== Rab3 GTPase-activating protein catalytic subunit (Rab3gap1) in Mus musculus [Q80UJ7] (entries 1 to 157 of 315) ==

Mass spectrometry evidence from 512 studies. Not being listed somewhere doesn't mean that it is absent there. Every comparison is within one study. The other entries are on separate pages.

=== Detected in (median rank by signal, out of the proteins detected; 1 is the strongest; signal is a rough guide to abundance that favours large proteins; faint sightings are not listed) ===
* calvaria; no. 220 of 4600 (1 study)
* Hepa 1-6 cells; no. 480 of 7800 (1 study)
* spinal cord macrophages; no. 510 of 8400 (1 study)
* full-grown oocytes; no. 380 of 3200 (2 studies, 280 to 470)
* 2-cell embryo; no. 290 of 1800 (2 studies, 280 to 300)
* 1-cell embryo; no. 310 of 2000 (2 studies)
* metaphase II oocytes; no. 280 of 1600 (1 study)
* late 2-cell embryo; no. 550 of 5200 (2 studies, 550 to 560)
* MII oocytes; no. 470 of 3800 (4 studies, 250 to 630)
* oocytes; no. 430 of 2800 (6 studies, 290 to 2400)
* 4-cell embryo; no. 340 of 1700 (4 studies, 300 to 580)
* N9 microglia; no. 680 of 6300 (1 study)
* late 1-cell embryo; no. 640 of 5200 (2 studies, 620 to 650)
* thalamus; no. 920 of 8800 (1 study)
* ML-1 cells; no. 870 of 7000 (1 study)
* midbrain; no. 740 of 5100 (1 study)
* germinal vesicle oocytes; no. 640 of 3800 (2 studies, 300 to 990)
* liver sinusoidal endothelial cells; no. 900 of 6500 (1 study)
* MIN6 cells; no. 850 of 5600 (2 studies, 840 to 870)
* visceral adipose tissue; no. 1100 of 8700 (1 study)
* cortical astrocytes; no. 1000 of 6500 (1 study)
* oocytes and preimplantation embryos; no. 690 of 2600 (1 study)
* mini-oocytes; no. 1100 of 6000 (1 study)
* 8-cell embryo; no. 600 of 1900 (4 studies, 370 to 930)
* pancreatic islets; no. 1100 of 5700 (6 studies, 770 to 1800)
* B16-F10 cells; no. 1300 of 7400 (1 study)
* nucleus accumbens; no. 1100 of 5400 (1 study)
* E0771 cells; no. 1200 of 6000 (1 study)
* NSC-34 cells; no. 1200 of 6300 (1 study)
* diaphragm; no. 1300 of 6100 (1 study)
* pericytes; no. 1200 of 5000 (1 study)
* prefrontal cortex; no. 1200 of 5600 (4 studies, 960 to 1600)
* BV-2 cells; no. 1300 of 6200 (3 studies, 230 to 2400)
* cortex; no. 1200 of 5400 (2 studies, 1100 to 1300)
* spermatocytes; no. 1400 of 7000 (1 study)
* ventral tegmental area; no. 970 of 3200 (1 study)
* striatum; no. 1300 of 5400 (8 studies, middle half 860 to 1600)
* B16 cells; no. 1300 of 5600 (1 study)
* MH22a cells; no. 1400 of 6300 (1 study)
* B cells; no. 1500 of 6800 (2 studies, 1200 to 1800)
* pelvis; no. 1400 of 6100 (1 study)
* blood myeloid cells; no. 1400 of 6000 (1 study)
* cerebral cortex; no. 1400 of 5600 (12 studies, middle half 990 to 1800)
* colon epithelial cells; no. 1600 of 6800 (3 studies, 920 to 2100)
* brain; no. 1400 of 5000 (43 studies, middle half 1100 to 1800)
* olfactory bulb; no. 1400 of 5200 (2 studies, 1100 to 1700)
* gonadal adipose tissue; no. 1600 of 6400 (1 study)
* blood progenitor cells; no. 1800 of 8300 (1 study)
* Th2 cells; no. 1700 of 7200 (2 studies, 1600 to 1800)
* C2C12 cells; no. 1600 of 6100 (2 studies, 1100 to 2100)
* corpus callosum; no. 1500 of 5100 (2 studies, 1300 to 1600)
* reprogrammed hepatocytes; no. 1300 of 3800 (1 study)
* colon epithelium (Mus musculus with Citrobacter rodentium); no. 1600 of 6300 (1 study)
* embryo head; no. 1800 of 7400 (1 study)
* spinal cord neural stem cells; no. 1500 of 5400 (1 study)
* C2C12 myotubes; no. 1500 of 5400 (2 studies, 760 to 2300)
* spermatogonia; no. 1600 of 5900 (2 studies, 1500 to 1700)
* activated CD4+ T cells; no. 1400 of 4600 (2 studies, 880 to 2000)
* glomeruli; no. 2100 of 9700 (1 study)
* liver endothelial cells; no. 1400 of 4100 (1 study)
* medial prefrontal cortex; no. 1000 of 2400 (1 study)
* MutuDC cells; no. 1700 of 6400 (1 study)
* lung neutrophils; no. 1400 of 4200 (1 study)
* hippocampus; no. 1400 of 4500 (37 studies, middle half 1200 to 1900)
* round spermatids; no. 1700 of 6100 (2 studies, 1200 to 2200)
* lung fibroblasts; no. 1800 of 7100 (1 study)
* hypothalamus; no. 1500 of 5000 (8 studies, middle half 1200 to 1800)
* forearm bone; no. 1700 of 6400 (1 study)
* embryo; no. 1600 of 5400 (2 studies, 410 to 2800)
* femur; no. 1700 of 6200 (1 study)
* forebrain; no. 1900 of 7600 (1 study)
* morula; no. 1300 of 3500 (2 studies, 980 to 1600)
* immortalized macrophages; no. 1600 of 4900 (1 study)
* LLC cells; no. 1700 of 5500 (1 study)
* superior mesenteric artery; no. 1100 of 2400 (1 study)
* lymph node T cells; no. 1900 of 7000 (1 study)
* large intestine; no. 1900 of 7300 (1 study)
* hepatoma cells; no. 2100 of 8600 (1 study)
* activated B cells; no. 2000 of 7800 (2 studies, 1800 to 2300)
* spleen B cells; no. 1800 of 5900 (2 studies, 1600 to 1900)
* dentate gyrus; no. 1600 of 4700 (1 study)
* subcutaneous adipose tissue; no. 1800 of 6200 (2 studies, 1000 to 2600)
* skeletal muscle; no. 1400 of 3800 (5 studies, 1300 to 3900)
* macrophages; no. 1700 of 5500 (2 studies, 1400 to 2000)
* frontal cortex; no. 1700 of 5400 (2 studies, 1600 to 1900)
* TtT/GF cells; no. 1100 of 2000 (1 study)
* bone marrow inflammatory monocytes; no. 2000 of 6700 (1 study)
* cerebellum; no. 1900 of 5700 (8 studies, middle half 1600 to 2700)
* LM3 cells; no. 1900 of 5800 (1 study)
* iKras PDAC cells; no. 1800 of 5100 (1 study)
* preosteoclasts; no. 1900 of 5600 (1 study)
* bEnd.3 cells; no. 1800 of 5300 (2 studies, 1400 to 2300)
* cancer-associated fibroblasts; no. 1900 of 5500 (1 study)
* cortical GFP-negative cells; no. 1700 of 4700 (1 study)
* posterior presomitic mesoderm; no. 2300 of 7400 (1 study)
* anterior presomitic mesoderm; no. 2300 of 7500 (1 study)
* bone marrow-derived macrophages; no. 2100 of 6200 (8 studies, middle half 1600 to 2700)
* NIH-3T3 cells; no. 1900 of 4900 (7 studies, 1000 to 2400)
* cultured microglia; no. 2200 of 7000 (1 study)
* nucleus pulposus; no. 1700 of 4300 (1 study)
* mIMCD-3 cells; no. 1900 of 5100 (2 studies, 1700 to 2200)
* heart left ventricle; no. 1900 of 5000 (3 studies, 1900 to 2700)
* submandibular gland; no. 1700 of 3900 (1 study)
* somites; no. 2400 of 7500 (1 study)
* brown adipose tissue; no. 2100 of 6000 (5 studies, 1100 to 3500)
* γδT17 cells; no. 2200 of 6100 (1 study)
* sublingual gland; no. 1700 of 3900 (1 study)
* cultured hippocampal neurons; no. 1900 of 4400 (1 study)
* podocytes; no. 2100 of 5500 (2 studies, 1700 to 2400)
* spleen; no. 2300 of 6600 (11 studies, middle half 1800 to 2900)
* reticulocytes; no. 1400 of 2500 (1 study)
* tenocytes; no. 2300 of 6200 (1 study)
* fibroblasts; no. 2300 of 6400 (2 studies, 1600 to 3000)
* hippocampal neurons; no. 2500 of 7300 (2 studies, 2400 to 2600)
* subcutaneous white adipose tissue; no. 2300 of 6100 (3 studies, 1600 to 3800)
* embryonic fibroblasts; no. 2300 of 6400 (21 studies, middle half 1900 to 2500)
* retina; no. 1900 of 4500 (8 studies, middle half 1500 to 2100)
* Th17 cells; no. 2300 of 6000 (1 study)
* cortico-hippocampal neurons; no. 1800 of 3800 (1 study)
* gonadal white adipocytes; no. 2600 of 7600 (1 study)
* cytotoxic T cells; no. 2400 of 6600 (5 studies, 2200 to 2900)
* MEF cells; no. 2100 of 5100 (1 study)
* kidney glomerulus; no. 2800 of 8800 (1 study)
* muscle-tendon junction; no. 1800 of 3400 (1 study)
* monocytic MDSCs; no. 1300 of 1900 (1 study)
* J774A.1 cells; no. 2300 of 5900 (1 study)
* naive CD4+ T cells; no. 2000 of 4200 (2 studies, 1900 to 2000)
* AML cells; no. 2300 of 5600 (1 study)
* Hoxb8-derived macrophages; no. 2200 of 5100 (2 studies, 1900 to 2500)
* thoracic aorta; no. 2700 of 7900 (1 study)
* Ba/F3 cells; no. 2300 of 5300 (2 studies, 2200 to 2300)
* dorsal root ganglion; no. 2800 of 7900 (3 studies, 1500 to 3200)
* gastrocnemius muscle; no. 2100 of 4300 (2 studies, 460 to 3600)
* BMA3.1A7 cells; no. 2300 of 5500 (1 study)
* muscle stem cells; no. 2600 of 6900 (1 study)
* immortalized bone marrow-derived macrophages; no. 2200 of 4800 (4 studies, 1700 to 2300)
* testis; no. 2600 of 6600 (6 studies, 850 to 3400)
* neural retina; no. 2500 of 6200 (2 studies, 2000 to 3000)
* skin fibroblasts; no. 2300 of 5400 (1 study)
* marginal zone B cells; no. 2200 of 4900 (1 study)
* splenic marginal zone B cells; no. 2200 of 4900 (1 study)
* forebrain excitatory neurons; no. 2200 of 4700 (1 study)
* spinal cord; no. 1900 of 3500 (3 studies, 1500 to 2000)
* Paneth cells (Mus musculus with Salmonella enterica); no. 2200 of 4600 (1 study)
* colon; no. 2800 of 7500 (5 studies, 1500 to 4400)
* small intestine epithelium; no. 2300 of 4900 (1 study)
* GT1-7 cells; no. 2000 of 3700 (1 study)
* NCU10K cells; no. 1900 of 3600 (1 study)
* activated splenocytes; no. 2300 of 5000 (1 study)
* CD4+ T cells; no. 2700 of 7100 (7 studies, 1500 to 4000)
* mixed forebrain culture; no. 1900 of 3300 (1 study)
* cortical neurons; no. 2300 of 4900 (5 studies, 1000 to 3100)
* cortical neurons (Mus musculus with West Nile virus); no. 2300 of 4800 (1 study)
* hepatocytes; no. 3000 of 7700 (2 studies, 1200 to 4800)
* calvarial osteoblasts; no. 2400 of 4800 (1 study)
* right atrium; no. 2500 of 5500 (2 studies, 2200 to 2900)
* lung tumor; no. 2400 of 5000 (2 studies, 2000 to 2900)